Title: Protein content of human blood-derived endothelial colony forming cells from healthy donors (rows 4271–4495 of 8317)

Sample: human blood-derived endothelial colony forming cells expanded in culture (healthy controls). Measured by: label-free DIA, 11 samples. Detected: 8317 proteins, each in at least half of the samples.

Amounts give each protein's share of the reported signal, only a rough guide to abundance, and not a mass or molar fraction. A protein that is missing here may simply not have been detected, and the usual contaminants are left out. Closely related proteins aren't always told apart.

rank	symbol	name	abundance (ppm)
4271	RRP7A	Ribosomal RNA-processing protein 7 homolog A	21
4272	PPP6R1	Serine/threonine-protein phosphatase 6 regulatory subunit 1	21
4273	EMP3	Epithelial membrane protein 3	21
4274	CIAO2A	Cytosolic iron-sulfur assembly component 2A	21
4275	FEZ2	Fasciculation and elongation protein zeta-2	21
4276	TYMS	Thymidylate synthase	21
4277	DHTKD1	2-oxoadipate dehydrogenase complex component E1	21
4278	DENND3	DENN domain-containing protein 3	21
4279	RALGAPB	Ral GTPase-activating protein subunit beta	21
4280	PGGHG	Protein-glucosylgalactosylhydroxylysine glucosidase	21
4281	RIC8B	Chaperone Ric-8B	21
4282	SNX7	Sorting nexin-7	21
4283	CDKN1A	Cyclin-dependent kinase inhibitor 1	21
4284	TATDN1	Deoxyribonuclease TATDN1	21
4285	SCAF8	SR-related and CTD-associated factor 8	21
4286	SPATA20	Spermatogenesis-associated protein 20	21
4287	PTBP3	Polypyrimidine tract-binding protein 3	21
4288	BECN1	Beclin-1	21
4289	RRAGA	Ras-related GTP-binding protein A	21
4290	BAG1	BAG family molecular chaperone regulator 1	21
4291	PPP1R10	Serine/threonine-protein phosphatase 1 regulatory subunit 10	21
4292	CHD2	Chromodomain-helicase-DNA-binding protein 2	21
4293	LTV1	Protein LTV1 homolog	21
4294	AIF1L	Allograft inflammatory factor 1-like	21
4295	CSNK1G1	Casein kinase I isoform gamma-1	21
4296	ISCU	Iron-sulfur cluster assembly enzyme ISCU	21
4297	SELENOI	Ethanolaminephosphotransferase 1	21
4298	AAMP	Angio-associated migratory cell protein	21
4299	ACBD6	Acyl-CoA-binding domain-containing protein 6	21
4300	UNC13B	Protein unc-13 homolog B	21
4301	IFIT5	Interferon-induced protein with tetratricopeptide repeats 5	21
4302	MYO19	Unconventional myosin-XIX	21
4303	CGGBP1	CGG triplet repeat-binding protein 1	21
4304	GGA1	ADP-ribosylation factor-binding protein GGA1	21
4305	VMA12	Vacuolar ATPase assembly protein VMA12	21
4306	MTR	Methionine synthase	21
4307	OSBPL9	Oxysterol-binding protein-related protein 9	21
4308	SRPK2	SRSF protein kinase 2	21
4309	XRCC4	DNA repair protein XRCC4	21
4310	JMJD6	Bifunctional arginine demethylase and lysyl-hydroxylase JMJD6	21
4311	ARMC9	LisH domain-containing protein ARMC9	21
4312	NLRX1	NLR family member X1	21
4313	PDCD2L	Programmed cell death protein 2-like	21
4314	ABCB8	Mitochondrial potassium channel ATP-binding subunit	21
4315	UBA5	Ubiquitin-like modifier-activating enzyme 5	21
4316	INTS13	Integrator complex subunit 13	21
4317	MYO10	Unconventional myosin-X	21
4318	ZNF22	Zinc finger protein 22	20
4319	TMEM63B	Mechanosensitive cation channel TMEM63B	20
4320	CHCHD1	Small ribosomal subunit protein mS37	20
4321	RMND1	Required for meiotic nuclear division protein 1 homolog	20
4322	VPS33B	Vacuolar protein sorting-associated protein 33B	20
4323	RB1	Retinoblastoma-associated protein	20
4324	STAG1	Cohesin subunit SA-1	20
4325	STX10	Syntaxin-10	20
4326	TEX264	Testis-expressed protein 264	20
4327	GLMN	Glomulin	20
4328	GALM	Galactose mutarotase	20
4329	FADS3	Fatty acid desaturase 3	20
4330	TRIM5	Tripartite motif-containing protein 5	20
4331	RBMS3	RNA-binding motif, single-stranded-interacting protein 3	20
4332	FASTKD5	FAST kinase domain-containing protein 5, mitochondrial	20
4333	MAP3K4	Mitogen-activated protein kinase kinase kinase 4	20
4334	SIRT5	NAD-dependent protein deacylase sirtuin-5, mitochondrial	20
4335	SELENOK	Selenoprotein K	20
4336	VPS13A	Intermembrane lipid transfer protein VPS13A	20
4337	EDN1	Endothelin-1	20
4338	EXOSC5	Exosome complex component RRP46	20
4339	PHC3	Polyhomeotic-like protein 3	20
4340	RAI1	Retinoic acid-induced protein 1	20
4341	UBE2J1	Ubiquitin-conjugating enzyme E2 J1	20
4342	NEDD9	Enhancer of filamentation 1	20
4343	PEX3	Peroxisomal biogenesis factor 3	20
4344	FITM2	Acyl-coenzyme A diphosphatase FITM2	20
4345	CDC26	Anaphase-promoting complex subunit CDC26	20
4346	TMEM201	Transmembrane protein 201	20
4347	TSR2	Pre-rRNA-processing protein TSR2 homolog	20
4348	NUP37	Nucleoporin Nup37	20
4349	SPPL2B	Signal peptide peptidase-like 2B	20
4350	MTIF3	Translation initiation factor IF-3, mitochondrial	20
4351	PARP14	Protein mono-ADP-ribosyltransferase PARP14	20
4352	MTMR3	Phosphatidylinositol-3,5-bisphosphate 3-phosphatase MTMR3	20
4353	MTHFS	5-formyltetrahydrofolate cyclo-ligase	20
4354	VASH1	Tubulinyl-Tyr carboxypeptidase 1	20
4355	POP7	Ribonuclease P protein subunit p20	20
4356	NR2F2	COUP transcription factor 2	20
4357	BICD2	Protein bicaudal D homolog 2	20
4358	URB2	Unhealthy ribosome biogenesis protein 2 homolog	20
4359	TCF12	Transcription factor 12	20
4360	PCMTD1	Protein-L-isoaspartate O-methyltransferase domain-containing protein 1	20
4361	MANBA	Beta-mannosidase	20
4362	ZDHHC5	Palmitoyltransferase ZDHHC5	20
4363	MRPL30	Large ribosomal subunit protein uL30m	20
4364	VLDLR	Very low-density lipoprotein receptor	20
4365	TPRG1L	Tumor protein p63-regulated gene 1-like protein	20
4366	FAM98C	Protein FAM98C	20
4367	DHX8	ATP-dependent RNA helicase DHX8	20
4368	MAP4K2	Mitogen-activated protein kinase kinase kinase kinase 2	20
4369	RNF31	E3 ubiquitin-protein ligase RNF31	20
4370	MAPK9	Mitogen-activated protein kinase 9	20
4371	ODR4	Protein odr-4 homolog	20
4372	NFKBIA	NF-kappa-B inhibitor alpha	20
4373	LTN1	E3 ubiquitin-protein ligase listerin	20
4374	TMEM230	Transmembrane protein 230	20
4375	ZC3H11A	Zinc finger CCCH domain-containing protein 11A	20
4376	MFSD1	Lysosomal dipeptide transporter MFSD1	20
4377	EIF1AD	Probable RNA-binding protein EIF1AD	20
4378	TPST2	Protein-tyrosine sulfotransferase 2	20
4379	NOP14	Nucleolar protein 14	20
4380	OSBPL11	Oxysterol-binding protein-related protein 11	20
4381	GCC1	GRIP and coiled-coil domain-containing protein 1	20
4382	GATAD2B	Transcriptional repressor p66-beta	20
4383	ARHGAP24	Rho GTPase-activating protein 24	20
4384	PITPNC1	Cytoplasmic phosphatidylinositol transfer protein 1	20
4385	EIF2AK4	eIF-2-alpha kinase GCN2	20
4386	MSTO1	Protein misato homolog 1	20
4387	TDRD7	Tudor domain-containing protein 7	20
4388	TMPO	Lamina-associated polypeptide 2, isoform alpha	20
4389	CASKIN2	Caskin-2	20
4390	C6orf120	UPF0669 protein C6orf120	20
4391	TMEM245	Transmembrane protein 245	20
4392	NAA35	N-alpha-acetyltransferase 35, NatC auxiliary subunit	20
4393	TFIP11	Tuftelin-interacting protein 11	20
4394	RASAL2	Ras GTPase-activating protein nGAP	20
4395	NHSL3	NHS-like protein 3	20
4396	CYP51A1	Lanosterol 14-alpha demethylase	20
4397	TBC1D23	TBC1 domain family member 23	20
4398	ASCC1	Activating signal cointegrator 1 complex subunit 1	20
4399	USP4	Ubiquitin carboxyl-terminal hydrolase 4	20
4400	COG2	Conserved oligomeric Golgi complex subunit 2	20
4401	SYVN1	E3 ubiquitin-protein ligase synoviolin	20
4402	TWSG1	Twisted gastrulation protein homolog 1	20
4403	DIP2A	Disco-interacting protein 2 homolog A	20
4404	HYCC1	Hyccin	20
4405	WTAP	Pre-mRNA-splicing regulator WTAP	20
4406	LGALS8	Galectin-8	20
4407	HK2	Hexokinase-2	20
4408	TBC1D2	TBC1 domain family member 2A	20
4409	RECK	Reversion-inducing cysteine-rich protein with Kazal motifs	20
4410	SHROOM2	Protein Shroom2	19
4411	GALC	Galactocerebrosidase	19
4412	PPFIA1	Liprin-alpha-1	19
4413	MCC	Colorectal mutant cancer protein	19
4414	RNASEH2C	Ribonuclease H2 subunit C	19
4415	ELF1	ETS-related transcription factor Elf-1	19
4416	RPAP3	RNA polymerase II-associated protein 3	19
4417	FIBP	Acidic fibroblast growth factor intracellular-binding protein	19
4418	SYNJ2	Synaptojanin-2	19
4419	ATP11A	Phospholipid-transporting ATPase IH	19
4420	MTIF2	Translation initiation factor IF-2, mitochondrial	19
4421	SPTBN2	Spectrin beta chain, non-erythrocytic 2	19
4422	TSPAN13	Tetraspanin-13	19
4423	MRPL35	Large ribosomal subunit protein bL35m	19
4424	CDK6	Cyclin-dependent kinase 6	19
4425	DHX38	Pre-mRNA-splicing factor ATP-dependent RNA helicase PRP16	19
4426	CMTM3	CKLF-like MARVEL transmembrane domain-containing protein 3	19
4427	C2orf76	UPF0538 protein C2orf76	19
4428	IRF2BPL	Probable E3 ubiquitin-protein ligase IRF2BPL	19
4429	MRGBP	MRG/MORF4L-binding protein	19
4430	NCOA7	Nuclear receptor coactivator 7	19
4431	BCL7C	B-cell CLL/lymphoma 7 protein family member C	19
4432	DHFR	Dihydrofolate reductase	19
4433	BCKDHB	2-oxoisovalerate dehydrogenase subunit beta, mitochondrial	19
4434	DTNBP1	Dysbindin	19
4435	DDX52	Probable ATP-dependent RNA helicase DDX52	19
4436	PEDS1	Plasmanylethanolamine desaturase 1	19
4437	LRWD1	Leucine-rich repeat and WD repeat-containing protein 1	19
4438	APAF1	Apoptotic protease-activating factor 1	19
4439	GPN2	GPN-loop GTPase 2	19
4440	COG6	Conserved oligomeric Golgi complex subunit 6	19
4441	HMBS	Porphobilinogen deaminase	19
4442	CABLES1	CDK5 and ABL1 enzyme substrate 1	19
4443	MON2	Protein MON2 homolog	19
4444	TTC4	Tetratricopeptide repeat protein 4	19
4445	ICOSLG	ICOS ligand	19
4446	CCDC43	Coiled-coil domain-containing protein 43	19
4447	NFATC2	Nuclear factor of activated T-cells, cytoplasmic 2	19
4448	NOP53	Ribosome biogenesis protein NOP53	19
4449	RFC4	Replication factor C subunit 4	19
4450	FAM89A	Protein FAM89A	19
4451	PHC2	Polyhomeotic-like protein 2	19
4452	SOX18	Transcription factor SOX-18	19
4453	NOC4L	Nucleolar complex protein 4 homolog	19
4454	RIOX1	Ribosomal oxygenase 1	19
4455	HEXIM1	Protein HEXIM1	19
4456	PHACTR4	Phosphatase and actin regulator 4	19
4457	BRD4	Bromodomain-containing protein 4	19
4458	PNKD	Probable thioesterase PNKD	19
4459	EPM2AIP1	EPM2A-interacting protein 1	19
4460	MFN1	Mitofusin-1	19
4461	SERINC1	Serine incorporator 1	19
4462	CDC42EP4	Cdc42 effector protein 4	19
4463	GTF2E2	Transcription initiation factor IIE subunit beta	19
4464	UBL7	Ubiquitin-like protein 7	19
4465	HPF1	Histone PARylation factor 1	19
4466	PHETA2	Sesquipedalian-2	19
4467	VPS52	Vacuolar protein sorting-associated protein 52 homolog	19
4468	LIMD1	LIM domain-containing protein 1	19
4469	IMP3	U3 small nucleolar ribonucleoprotein protein IMP3	19
4470	RNF214	RING finger protein 214	19
4471	AGPAT1	1-acyl-sn-glycerol-3-phosphate acyltransferase alpha	19
4472	PRKCD	Protein kinase C delta type	19
4473	FBLN2	Fibulin-2	19
4474	GCFC2	Intron Large complex component GCFC2	19
4475	C1orf198	Uncharacterized protein C1orf198	19
4476	GTF2H4	General transcription factor IIH subunit 4	19
4477	ARHGAP35	Rho GTPase-activating protein 35	19
4478	SLC39A10	Zinc transporter ZIP10	19
4479	FAM118B	Protein FAM118B	19
4480	EIF4EBP1	Eukaryotic translation initiation factor 4E-binding protein 1	19
4481	IMPACT	Protein IMPACT	19
4482	OTULIN	Ubiquitin thioesterase otulin	19
4483	MCUB	Calcium uniporter regulatory subunit MCUb, mitochondrial	19
4484	EARS2	Nondiscriminating glutamyl-tRNA synthetase EARS2, mitochondrial	19
4485	KIF13A	Kinesin-like protein KIF13A	19
4486	SLC43A3	Equilibrative nucleobase transporter 1	19
4487	COQ8B	Atypical kinase COQ8B, mitochondrial	19
4488	NBDY	Negative regulator of P-body association	19
4489	RAB43	Ras-related protein Rab-43	19
4490	DESI1	Desumoylating isopeptidase 1	19
4491	WDR3	WD repeat-containing protein 3	19
4492	CTDP1	RNA polymerase II subunit A C-terminal domain phosphatase	19
4493	RIMOC1	RAB7A-interacting MON1-CCZ1 complex subunit 1	19
4494	MGMT	Methylated-DNA--protein-cysteine methyltransferase	19
4495	ATP11C	Phospholipid-transporting ATPase IG	19